## Mouse lymph node B cells stimulated with LPS and IL-4 for 24 hours compared with naive B cells (1 to 268 of 3218)

B cells from the lymph nodes of adult C57BL/6 mice were either sorted directly (naive) or cultured for 24 hours with lipopolysaccharide (LPS) and interleukin-4, then sorted as live CD19+ cells. LPS acts through Toll-like receptor 4 as a B cell mitogen, and IL-4 supports B cell growth and class switching. Together they drive resting B cells out of quiescence into growth and division. Proteins were measured by label-free data-independent acquisition mass spectrometry.

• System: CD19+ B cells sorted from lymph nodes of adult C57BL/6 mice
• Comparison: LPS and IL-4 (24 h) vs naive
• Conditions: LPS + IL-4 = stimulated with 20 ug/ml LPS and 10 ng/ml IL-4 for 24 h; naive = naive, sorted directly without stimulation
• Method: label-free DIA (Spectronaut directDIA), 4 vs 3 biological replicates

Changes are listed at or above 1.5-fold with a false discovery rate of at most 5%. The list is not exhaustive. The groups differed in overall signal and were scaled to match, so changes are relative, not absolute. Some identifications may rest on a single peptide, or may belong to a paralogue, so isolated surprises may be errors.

Of 6921 proteins tested, 1781 were higher and 1437 lower in “LPS + IL-4” than in “naive”.

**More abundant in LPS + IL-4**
• Zup1 (Zinc finger-containing ubiquitin peptidase 1) [Q3T9Z9] [190x, 4/4 agree]
• Uhrf1 (E3 ubiquitin-protein ligase UHRF1) [Q8VDF2] [130x, 4/4 agree]
• Ifih1 (Interferon-induced helicase C domain-containing protein 1) [Q8R5F7] [83x, 4/4 agree]
• P4ha1 (Prolyl 4-hydroxylase subunit alpha-1) [Q60715] [71x, 4/4 agree]
• Pkib (cAMP-dependent protein kinase inhibitor beta) [Q04758] [55x, 4/4 agree]
• Irf7 (Interferon regulatory factor 7) [P70434] [43x, 4/4 agree]
• Cd86 (T-lymphocyte activation antigen CD86) [P42082] [43x, 4/4 agree]
• Fem1b (Protein fem-1 homolog B) [Q9Z2G0] [41x, 4/4 agree]
• Mthfd2 (Bifunctional methylenetetrahydrofolate dehydrogenase/cyclohydrolase, mitochondrial) [P18155] [39x, 4/4 agree]
• Hmgcs1 (Hydroxymethylglutaryl-CoA synthase, cytoplasmic) [Q8JZK9] [39x, 4/4 agree]
• Ankrd52 (Serine/threonine-protein phosphatase 6 regulatory ankyrin repeat subunit C) [Q8BTI7] [38x, 4/4 agree]
• Tagap (T-cell activation Rho GTPase-activating protein) [B2RWW0] [33x, 4/4 agree]
• Slc12a7 (Solute carrier family 12 member 7) [Q9WVL3] [31x, 4/4 agree]
• Ncapg2 (Condensin-2 complex subunit G2) [Q6DFV1] [31x, 4/4 agree]
• Pmf1 (Polyamine-modulated factor 1) [Q9CPV5] [27x, 4/4 agree]
• Samsn1 (SAM domain-containing protein SAMSN-1) [P57725] [25x, 4/4 agree]
• Rrm2 (Ribonucleoside-diphosphate reductase subunit M2) [P11157] [25x, 4/4 agree]
• Cluh (Clustered mitochondria protein homolog) [Q5SW19] [24x, 4/4 agree]
• Timeless (Protein timeless homolog) [Q9R1X4] [24x, 4/4 agree]
• Gins4 (DNA replication complex GINS protein SLD5) [Q99LZ3] [23x, 4/4 agree]
• Cdca7 (Cell division cycle-associated protein 7) [Q9D0M2] [23x, 4/4 agree]
• Cyp51a1 (Lanosterol 14-alpha demethylase) [Q8K0C4] [22x, 4/4 agree]
• Sdc4 (Syndecan-4) [O35988] [21x, 4/4 agree]
• Slc2a6 (Solute carrier family 2, facilitated glucose transporter member 6) [Q3UDF0] [21x, 4/4 agree]
• Sac3d1 (SAC3 domain-containing protein 1) [A6H687] [20x, 4/4 agree]
• Dhcr24 (Delta(24)-sterol reductase) [Q8VCH6] [20x, 4/4 agree]
• Aen (Apoptosis-enhancing nuclease) [Q9CZI9] [19x, 4/4 agree]
• Notch2 (Neurogenic locus notch homolog protein 2) [O35516] [19x, 4/4 agree]
• Dhdds (Dehydrodolichyl diphosphate synthase complex subunit Dhdds) [Q99KU1] [18x, 4/4 agree]
• Ifitm3 (Interferon-induced transmembrane protein 3) [Q9CQW9] [18x, 4/4 agree]
• Oasl2 (2'-5'-oligoadenylate synthase-like protein 2) [Q9Z2F2] [17x, 4/4 agree]
• Chtf18 (Chromosome transmission fidelity protein 18 homolog) [Q8BIW9] [17x, 4/4 agree]
• Tep1 (Telomerase protein component 1) [P97499] [17x, 4/4 agree]
• Slc16a1 (Monocarboxylate transporter 1) [P53986] [15x, 4/4 agree]
• Cox10 (Protoheme IX farnesyltransferase, mitochondrial) [Q8CFY5] [15x, 4/4 agree]
• Slc7a5 (Large neutral amino acids transporter small subunit 1) [Q9Z127] [15x, 4/4 agree]
• Ggnbp2 (Gametogenetin-binding protein 2) [Q5SV77] [14x, 4/4 agree]
• Slc38a2 (Sodium-coupled neutral amino acid symporter 2) [Q8CFE6] [13x, 4/4 agree]
• Pex19 (Peroxisomal biogenesis factor 19) [Q8VCI5] [13x, 4/4 agree]
• Impact (Protein IMPACT) [O55091] [13x, 4/4 agree]
• Shq1 (Protein SHQ1 homolog) [Q7TMX5] [13x, 4/4 agree]
• Rilpl2 (RILP-like protein 2) [Q99LE1] [13x, 4/4 agree]
• Lss (Lanosterol synthase) [Q8BLN5] [13x, 4/4 agree]
• Kpna2 (Importin subunit alpha-1) [P52293] [12x, 4/4 agree]
• Hk2 (Hexokinase-2) [O08528] [12x, 4/4 agree]
• Zkscan1 (Zinc finger protein with KRAB and SCAN domains 1) [Q8BGS3] [11x, 4/4 agree]
• Dnah10 (D3Dynein, axonemal, heavy chain 10) [D3YYQ8] [11x, 4/4 agree]
• Rwdd2b (RWD domain-containing protein 2B) [Q99M03] [11x, 4/4 agree]
• Hells (Lymphocyte-specific helicase) [Q60848] [11x, 4/4 agree]
• Ncbp2as2 (A0A0J9RIKEN cDNA 0610012G03 gene) [A0A0J9YTR2] [11x, 4/4 agree]
• Msmo1 (Methylsterol monooxygenase 1) [Q9CRA4] [10x, 4/4 agree]
• Tfrc (Transferrin receptor protein 1) [Q62351] [10x, 4/4 agree]
• Ube2s (Ubiquitin-conjugating enzyme E2 S) [Q921J4] [10x, 4/4 agree]
• Niban3 (D3Niban apoptosis regulator 3) [D3YZB0] [10x, 4/4 agree]
• Pmvk (Phosphomevalonate kinase) [Q9D1G2] [10x, 4/4 agree]
• Tfdp1 (Transcription factor Dp-1) [Q08639] [10x, 4/4 agree]
• Sdhaf2 (Succinate dehydrogenase assembly factor 2, mitochondrial) [Q8C6I2] [9.6x, 4/4 agree]
• Blm (RecQ-like DNA helicase BLM) [O88700] [9.6x, 4/4 agree]
• Slc12a2 (Solute carrier family 12 member 2) [P55012] [9.2x, 4/4 agree]
• Ercc6l (DNA excision repair protein ERCC-6-like) [Q8BHK9] [9x, 4/4 agree]
• Edrf1 (Erythroid differentiation-related factor 1) [Q6GQV7] [9x, 4/4 agree]
• Larp4 (La-related protein 4) [Q8BWW4] [8.8x, 4/4 agree]
• Dpcd (Protein DPCD) [Q8BPA8] [8.7x, 4/4 agree]
• Znf281 (Zinc finger protein 281) [Q99LI5] [8.7x, 4/4 agree]
• Tfap4 (Q9Activator protein 4) [Q9JIZ5] [8.6x, 4/4 agree]
• Usp18 (Ubl carboxyl-terminal hydrolase 18) [Q9WTV6] [8.6x, 4/4 agree]
• Styx (Serine/threonine/tyrosine-interacting protein) [Q60969] [8.5x, 4/4 agree]
• Helq (Helicase POLQ-like) [Q2VPA6] [8.4x, 4/4 agree]
• Pet100 (Protein PET100 homolog, mitochondrial) [P0DJE0] [8.3x, 3/3 agree]
• R3hdm4 (R3H domain-containing protein 4) [Q4VBF2] [8.2x, 4/4 agree]
• Ccdc97 (Coiled-coil domain-containing protein 97) [Q9DBT3] [8.2x, 4/4 agree]
• Trub2 (Pseudouridylate synthase TRUB2, mitochondrial) [Q91WG3] [8.2x, 4/4 agree]
• St6galnac4 (Alpha-N-acetyl-neuraminyl-2,3-beta-galactosyl-1,3-N-acetyl-galactosaminide alpha-2,6-sialyltransferase) [Q9R2B6] [8.1x, 4/4 agree]
• Focad (Focadhesin) [A2AKG8] [7.9x, 4/4 agree]

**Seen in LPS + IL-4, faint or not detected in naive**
• Pole (DNA polymerase epsilon catalytic subunit A) [Q9WVF7] [4/4 replicates]
• Cdk1 (Cyclin-dependent kinase 1) [P11440] [4/4 replicates]
• Hmgcr (3-hydroxy-3-methylglutaryl-coenzyme A reductase) [Q01237] [4/4 replicates]
• Nfil3 (Nuclear factor interleukin-3-regulated protein) [O08750] [4/4 replicates]
• Orc1 (Origin recognition complex subunit 1) [Q9Z1N2] [4/4 replicates]
• Sqle (Squalene monooxygenase) [P52019] [4/4 replicates]
• Mpeg1 (Macrophage-expressed gene 1 protein) [A1L314] [4/4 replicates]
• Bcat1 (Branched-chain-amino-acid aminotransferase, cytosolic) [P24288] [4/4 replicates]
• Fdft1 (Squalene synthase) [P53798] [4/4 replicates]
• Pclaf (PCNA-associated factor) [Q9CQX4] [4/4 replicates]
• Herc6 (E3 ISG15--protein ligase Herc6) [F2Z461] [4/4 replicates]
• Niban1 (Protein Niban 1) [Q3UW53] [4/4 replicates]
• Asns (Asparagine synthetase [glutamine-hydrolyzing]) [Q61024] [4/4 replicates]
• Ldlr (Low-density lipoprotein receptor) [P35951] [4/4 replicates]
• Chaf1b (Chromatin assembly factor 1 subunit B) [Q9D0N7] [4/4 replicates]
• Chek1 (Serine/threonine-protein kinase Chk1) [O35280] [4/4 replicates]
• Kif11 (Kinesin-like protein KIF11) [Q6P9P6] [4/4 replicates]
• Casp4 (Caspase-4) [P70343] [4/4 replicates]
• Dlgap5 (Disks large-associated protein 5) [Q8K4R9] [4/4 replicates]
• Cpa3 (Mast cell carboxypeptidase A) [P15089] [4/4 replicates]
• Chaf1a (Chromatin assembly factor 1 subunit A) [Q9QWF0] [4/4 replicates]
• St7 (Suppressor of tumorigenicity 7 protein) [Q99M96] [4/4 replicates]
• Bcl2l1 (Bcl-2-like protein 1) [Q64373] [4/4 replicates]
• Aurkb (Aurora kinase B) [O70126] [4/4 replicates]
• Lad1 (Ladinin-1) [P57016] [4/4 replicates]
• Pim1 (Serine/threonine-protein kinase pim-1) [P06803] [4/4 replicates]
• Rrn3 (RNA polymerase I-specific transcription initiation factor RRN3) [B2RS91] [4/4 replicates]
• Alpl (Alkaline phosphatase, tissue-nonspecific isozyme) [P09242] [4/4 replicates]
• Cdc45 (Cell division control protein 45 homolog) [Q9Z1X9] [4/4 replicates]
• Eef1akmt4-Ece2 (EEF1AKMT4-ECE2 readthrough transcript protein) [P0DPD9] [4/4 replicates]
• Orc6 (Origin recognition complex subunit 6) [Q9WUJ8] [4/4 replicates]
• Klhdc2 (Kelch domain-containing protein 2) [Q4G5Y1] [4/4 replicates]
• Plscr1 (Phospholipid scramblase 1) [Q9JJ00] [4/4 replicates]
• Obi1 (ORC ubiquitin ligase 1) [Q8K2Y0] [4/4 replicates]
• Tyms (Thymidylate synthase) [P07607] [4/4 replicates]
• Ncaph (Condensin complex subunit 2) [Q8C156] [4/4 replicates]
• Cdca7l (Cell division cycle-associated 7-like protein) [Q922M5] [4/4 replicates]
• Ifitm2 (Interferon-induced transmembrane protein 2) [Q99J93] [4/4 replicates]
• Kif20b (Kinesin-like protein KIF20B) [Q80WE4] [4/4 replicates]
• Znhit3 (Zinc finger HIT domain-containing protein 3) [Q9CQK1] [4/4 replicates]
• Fam111a (Serine protease FAM111A) [Q9D2L9] [4/4 replicates]
• Trmo (tRNA (adenine(37)-N6)-methyltransferase) [Q562D6] [4/4 replicates]
• Alas1 (5-aminolevulinate synthase, non-specific, mitochondrial) [Q8VC19] [4/4 replicates]
• Mcm10 (Protein MCM10 homolog) [Q0VBD2] [4/4 replicates]
• Cldnd1 (Claudin domain-containing protein 1) [Q9CQX5] [4/4 replicates]
• Ak6 (Adenylate kinase isoenzyme 6) [Q8VCP8] [4/4 replicates]
• Pole2 (DNA polymerase epsilon subunit 2) [O54956] [4/4 replicates]
• Pltp (Phospholipid transfer protein) [P55065] [4/4 replicates]
• Pycr1 (Pyrroline-5-carboxylate reductase 1, mitochondrial) [Q922W5] [4/4 replicates]
• Usp1 (Ubiquitin carboxyl-terminal hydrolase 1) [Q8BJQ2] [4/4 replicates]
• Cep55 (Centrosomal protein of 55 kDa) [Q8BT07] [4/4 replicates]
• Ccna2 (Cyclin-A2) [P51943] [4/4 replicates]
• Atad5 (ATPase family AAA domain-containing protein 5) [Q4QY64] [4/4 replicates]
• Stau2 (Double-stranded RNA-binding protein Staufen homolog 2) [Q8CJ67] [4/4 replicates]
• B3gnt7 (UDP-GlcNAc:betaGal beta-1,3-N-acetylglucosaminyltransferase 7) [Q8K0J2] [4/4 replicates]
• Kntc1 (Kinetochore-associated protein 1) [Q8C3Y4] [4/4 replicates]
• Ahr (Aryl hydrocarbon receptor) [P30561] [4/4 replicates]
• Frmpd3 (A0A140FERM and PDZ domain containing 3) [A0A140LIW3] [4/4 replicates]
• Epcam (Epithelial cell adhesion molecule) [Q99JW5] [4/4 replicates]
• Esco2 (N-acetyltransferase ESCO2) [Q8CIB9] [4/4 replicates]
• Twsg1 (Twisted gastrulation protein homolog 1) [Q9EP52] [4/4 replicates]
• Batf (Basic leucine zipper transcriptional factor ATF-like) [O35284] [4/4 replicates]
• Rmi2 (RecQ-mediated genome instability protein 2) [Q3UPE3] [4/4 replicates]
• Bub1b (Mitotic checkpoint serine/threonine-protein kinase BUB1 beta) [Q9Z1S0] [4/4 replicates]
• Rad51ap1 (RAD51-associated protein 1) [Q8C551] [4/4 replicates]
• Myc (Myc proto-oncogene protein) [P01108] [4/4 replicates]
• Nrros (Transforming growth factor beta activator LRRC33) [Q8BMT4] [4/4 replicates]
• Firrm (FIGNL1-interacting regulator of recombination and mitosis) [Q3TQQ9] [4/4 replicates]
• Incenp (Inner centromere protein) [Q9WU62] [4/4 replicates]
• Shcbp1 (SHC SH2 domain-binding protein 1) [Q9Z179] [4/4 replicates]
• Slc15a3 (Solute carrier family 15 member 3) [Q8BPX9] [4/4 replicates]
• B4galt5 (Beta-1,4-galactosyltransferase 5) [Q9JMK0] [4/4 replicates]
• Mlkl (Mixed lineage kinase domain-like protein) [Q9D2Y4] [4/4 replicates]
• Dsn1 (Kinetochore-associated protein DSN1 homolog) [Q9CYC5] [4/4 replicates]

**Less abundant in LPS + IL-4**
• H2ac20 (Histone H2A type 2-C) [Q64523] [340x, 4/4 agree]
• Sp4 (Transcription factor Sp4) [Q62445] [91x, 4/4 agree]
• Ell3 (RNA polymerase II elongation factor ELL3) [Q80VR2] [81x, 3/3 agree]
• Myh10 (Myosin-10) [Q61879] [55x, 3/3 agree]
• B3gnt8 (UDP-GlcNAc:betaGal beta-1,3-N-acetylglucosaminyltransferase 8) [Q8R3I9] [26x, 3/3 agree]
• Cibar1 (CBY1-interacting BAR domain-containing protein 1) [Q8BP22] [22x, 3/3 agree]
• Pdp1 ([Pyruvate dehydrogenase [acetyl-transferring]]-phosphatase 1, mitochondrial) [Q3UV70] [18x, 4/4 agree]
• Nhej1 (Non-homologous end-joining factor 1) [Q3KNJ2] [16x, 4/4 agree]
• Cst3 (Cystatin-C) [P21460] [14x, 4/4 agree]
• Tcp11l2 (T-complex protein 11-like protein 2) [Q8K1H7] [14x, 4/4 agree]
• Hace1 (E3 ubiquitin-protein ligase HACE1) [Q3U0D9] [13x, 4/4 agree]
• Tpm1 (Tropomyosin alpha-1 chain) [P58771] [13x, 4/4 agree]
• H2bc3 (Histone H2B type 1-B) [Q64475] [11x, 4/4 agree]
• Znf385a (Zinc finger protein 385A) [Q8VD12] [10x, 4/4 agree]
• Spata6 (Spermatogenesis-associated protein 6) [Q3U6K5] [10x, 3/3 agree]
• Znf276 (Zinc finger protein 276) [Q8CE64] [9.4x, 4/4 agree]
• Efr3a (Protein EFR3 homolog A) [Q8BG67] [8.7x, 4/4 agree]
• Ces1d (Carboxylesterase 1D) [Q8VCT4] [8.5x, 4/4 agree]
• Tpm2 (Tropomyosin beta chain) [P58774] [8.3x, 4/4 agree]
• Tjap1 (Tight junction-associated protein 1) [Q9DCD5] [8.2x, 4/4 agree]
• Ncoa1 (Nuclear receptor coactivator 1) [P70365] [8.1x, 3/3 agree]
• Tigd2 (Tigger transposable element-derived protein 2) [Q0VBL1] [8.1x, 4/4 agree]
• Mast4 (Microtubule-associated serine/threonine-protein kinase 4) [Q811L6] [8x, 4/4 agree]
• Lrrc20 (Leucine-rich repeat-containing protein 20) [Q8CI70] [7.6x, 3/3 agree]
• Pfkfb2 (6-phosphofructo-2-kinase/fructose-2,6-bisphosphatase 2) [P70265] [7.4x, 3/3 agree]
• Cdkn1b (Cyclin-dependent kinase inhibitor 1B) [P46414] [7.3x, 4/4 agree]
• Uaca (Uveal autoantigen with coiled-coil domains and ankyrin repeats) [Q8CGB3] [6.9x, 2/2 agree]
• Sclt1 (Sodium channel and clathrin linker 1) [G5E861] [6.8x, 3/3 agree]
• Arhgap18 (Rho GTPase-activating protein 18) [Q8K0Q5] [6.5x, 4/4 agree]
• Inppl1 (Phosphatidylinositol 3,4,5-trisphosphate 5-phosphatase 2) [Q6P549] [6.5x, 2/2 agree]
• Ubash3b (Ubiquitin-associated and SH3 domain-containing protein B) [Q8BGG7] [6.5x, 3/3 agree]
• Trim59 (Tripartite motif-containing protein 59) [Q922Y2] [6.3x, 4/4 agree]
• H2bc14 (Histone H2B type 1-M) [P10854] [6.3x, 4/4 agree]
• Talpid3 (Protein TALPID3) [E9PV87] [6.3x, 2/2 agree]
• Wdr13 (WD repeat-containing protein 13) [Q91V09] [6.2x, 2/2 agree]
• Nlrc4 (NLR family CARD domain-containing protein 4) [Q3UP24] [6.1x, 4/4 agree]
• Tmsb4x (Thymosin beta-4) [P20065] [6.1x, 4/4 agree]
• Abcg1 (ATP-binding cassette sub-family G member 1) [Q64343] [5.9x, 3/3 agree]
• Accs (1-aminocyclopropane-1-carboxylate synthase-like protein 1) [A2AIG8] [5.8x, 2/2 agree]
• Lsm3 (U6 snRNA-associated Sm-like protein LSm3) [P62311] [5.8x, 4/4 agree]
• Tmsb10 (Thymosin beta-10) [Q6ZWY8] [5.8x, 4/4 agree]
• Slc27a1 (Long-chain fatty acid transport protein 1) [Q60714] [5.8x, 3/3 agree]
• Thumpd2 (U6 snRNA (guanine-N(2))-methyltransferase THUMPD2) [Q9CZB3] [5.7x, 4/4 agree]
• Fxn (Frataxin, mitochondrial) [O35943] [5.7x, 3/3 agree]
• Fry (Protein furry homolog) [E9Q8I9] [5.6x, 4/4 agree]
• Abr (Active breakpoint cluster region-related protein) [Q5SSL4] [5.6x, 4/4 agree]
• Calhm2 (Calcium homeostasis modulator protein 2) [Q8VEC4] [5.6x, 4/4 agree]
• Znf652 (Zinc finger protein 652) [Q5DU09] [5.5x, 4/4 agree]
• Sap30l (Histone deacetylase complex subunit SAP30L) [Q5SQF8] [5.4x, 4/4 agree]
• Sgsh (Q3N-sulfoglucosamine sulfohydrolase) [Q9EQ07] [5.4x, 4/4 agree]
• Slain1 (SLAIN motif-containing protein 1) [Q68FF7] [5.3x, 3/3 agree]
• Fcgrt (IgG receptor FcRn large subunit p51) [Q61559] [5.3x, 4/4 agree]
• Card6 (E9Caspase recruitment domain family, member 6) [E9PWH2] [5.3x, 4/4 agree]
• Dok3 (Docking protein 3) [Q9QZK7] [5.2x, 4/4 agree]
• Cox5a (Cytochrome c oxidase subunit 5A, mitochondrial) [P12787] [5.2x, 4/4 agree]
• Atg101 (Autophagy-related protein 101) [Q9D8Z6] [5.2x, 2/2 agree]
• Tmod2 (Tropomodulin-2) [Q9JKK7] [5.2x, 4/4 agree]
• Rad9a (Cell cycle checkpoint control protein RAD9A) [Q9Z0F6] [5.1x, 4/4 agree]
• Prorsd1 (Prolyl-tRNA synthetase associated domain-containing protein 1) [Q9D820] [4.9x, 4/4 agree]
• Cep135 (Centrosomal protein of 135 kDa) [Q6P5D4] [4.8x, 4/4 agree]
• Mtpn (Myotrophin) [P62774] [4.8x, 4/4 agree]
• Poll (DNA polymerase lambda) [Q9QXE2] [4.8x, 4/4 agree]
• Rchy1 (RING finger and CHY zinc finger domain-containing protein 1) [Q9CR50] [4.8x, 4/4 agree]
• Myo1f (Unconventional myosin-If) [P70248] [4.7x, 4/4 agree]
• Hmgn1 (Non-histone chromosomal protein HMG-14) [P18608] [4.7x, 4/4 agree]
• Tmc5 (Transmembrane channel-like protein 5) [Q32NZ6] [4.7x, 4/4 agree]
• Herpud2 (Homocysteine-responsive endoplasmic reticulum-resident ubiquitin-like domain member 2 protein) [Q9JJC9] [4.6x, 2/2 agree]
• Filip1l (Filamin A-interacting protein 1-like) [Q6P6L0] [4.6x, 4/4 agree]
• Ppm1m (Protein phosphatase 1M) [Q8BU27] [4.6x, 4/4 agree]
• Rpain (RPA-interacting protein) [Q9CWY9] [4.5x, 3/3 agree]
• Bicral (BRD4-interacting chromatin-remodeling complex-associated protein-like) [Q8CHH5] [4.4x, 4/4 agree]
• Arhgef18 (Rho guanine nucleotide exchange factor 18) [Q6P9R4] [4.4x, 4/4 agree]
• Thtpa (Thiamine-triphosphatase) [Q8JZL3] [4.4x, 3/3 agree]

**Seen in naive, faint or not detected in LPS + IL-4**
• Alox5 (Polyunsaturated fatty acid 5-lipoxygenase) [P48999] [3/3 replicates]
• Cxxc5 (CXXC-type zinc finger protein 5) [Q91WA4] [3/3 replicates]
• Tmem19 (Transmembrane protein 19) [Q91W52] [3/3 replicates]
• Ltb (Lymphotoxin-beta) [P41155] [3/3 replicates]
• Ccr6 (C-C chemokine receptor type 6) [O54689] [3/3 replicates]
• Clu (Clusterin) [Q06890] [3/3 replicates]
• H2-Q10 (H-2 class I histocompatibility antigen, Q10 alpha chain) [P01898] [3/3 replicates]
• Scml4 (Sex comb on midleg-like protein 4) [Q80VG1] [3/3 replicates]
• Cdpf1 (Cysteine-rich DPF motif domain-containing protein 1) [Q8R3A2] [3/3 replicates]
• Kctd16 (BTB/POZ domain-containing protein KCTD16) [Q5DTY9] [3/3 replicates]
• Hbp1 (HMG box-containing protein 1) [Q8R316] [3/3 replicates]
• Tifa (TRAF-interacting protein with FHA domain-containing protein A) [Q793I8] [3/3 replicates]
• Cyp39a1 (24-hydroxycholesterol 7-alpha-hydroxylase) [Q9JKJ9] [3/3 replicates]
• Ddah1 (N(G),N(G)-dimethylarginine dimethylaminohydrolase 1) [Q9CWS0] [3/3 replicates]
• Mocs1 (Molybdenum cofactor biosynthesis protein 1) [Q5RKZ7] [3/3 replicates]
• Crebrf (CREB3 regulatory factor) [Q8CDG5] [3/3 replicates]
• Dclk1 (Serine/threonine-protein kinase DCLK1) [Q9JLM8] [3/3 replicates]
• Ndufv3 (NADH dehydrogenase [ubiquinone] flavoprotein 3, mitochondrial) [Q8BK30] [3/3 replicates]
• Ciao2b (Cytosolic iron-sulfur assembly component 2B) [Q9D187] [3/3 replicates]
• Gramd1a (Protein Aster-A) [Q8VEF1] [3/3 replicates]
• Atp1a4 (Sodium/potassium-transporting ATPase subunit alpha-4) [Q9WV27] [3/3 replicates]
• Rbpms (RNA-binding protein with multiple splicing) [Q9WVB0] [3/3 replicates]
• Abca7 (ATP-binding cassette sub-family A member 7) [Q91V24] [3/3 replicates]
• Cd55b (Complement decay-accelerating factor transmembrane isoform) [Q61476] [3/3 replicates]
• Pramel1 (Preferentially expressed antigen in melanoma-like protein 1) [Q99MW3] [3/3 replicates]
• Cep128 (Centrosomal protein of 128 kDa) [Q8BI22] [3/3 replicates]
• Nccrp1 (F-box only protein 50) [G3X9C2] [3/3 replicates]
• Tfdp2 (Transcription factor Dp-2) [Q64163] [3/3 replicates]
• Dag1 (Dystroglycan 1) [Q62165] [3/3 replicates]
• Rapgef4 (Rap guanine nucleotide exchange factor 4) [Q9EQZ6] [3/3 replicates]
• Znf32 (Zinc finger protein 32) [Q80V23] [3/3 replicates]
• Abca1 (Phospholipid-transporting ATPase ABCA1) [P41233] [3/3 replicates]
• C7 (Complement component C7) [D3YXF5] [3/3 replicates]
• Eml6 (Echinoderm microtubule-associated protein-like 6) [Q5SQM0] [3/3 replicates]
• Q9CWB7 (Glutaredoxin-like protein C5orf63 homolog) [3/3 replicates]
• S100a10 (Protein S100-A10) [P08207] [3/3 replicates]
• Bpgm (Bisphosphoglycerate mutase) [P15327] [3/3 replicates]
• Arhgef3 (Rho guanine nucleotide exchange factor 3) [Q91X46] [3/3 replicates]
• Serpina1d (Alpha-1-antitrypsin 1-4) [Q00897] [3/3 replicates]
• Rfxank (DNA-binding protein RFXANK) [Q9Z205] [3/3 replicates]
• Ctsl (Procathepsin L) [P06797] [3/3 replicates]
• Rcor3 (REST corepressor 3) [Q6PGA0] [3/3 replicates]
• Tdrd5 (Tudor domain-containing protein 5) [Q5VCS6] [3/3 replicates]
• Slc41a3 (Solute carrier family 41 member 3) [Q921R8] [3/3 replicates]
• Lrrc75a (Leucine-rich repeat-containing protein 75A) [Q7TSF4] [3/3 replicates]
• Eif4ebp2 (Eukaryotic translation initiation factor 4E-binding protein 2) [P70445] [3/3 replicates]
• Hyls1 (Centriolar and ciliogenesis-associated protein HYLS1) [Q9CXX0] [3/3 replicates]

Enzymes of cholesterol synthesis rise strongly: HMG-CoA synthase, lanosterol demethylase and Dhcr24 go up, and HMG-CoA reductase, squalene synthase and squalene monooxygenase are detected only after stimulation. DNA replication and cell-cycle proteins (Uhrf1, Rrm2, Gins4, Orc1, Pole, Cdk1) also rise, along with interferon-response proteins (Ifih1, Irf7, Herc6) and the costimulatory molecule CD86, while the cell-cycle inhibitor p27 (Cdkn1b) falls. Activated cells roughly double their protein content, so histones fall relative to total protein, while ribosomal proteins rise as the cells build capacity for protein synthesis. The naive cells were not cultured, so some differences may reflect time in culture and not stimulation alone.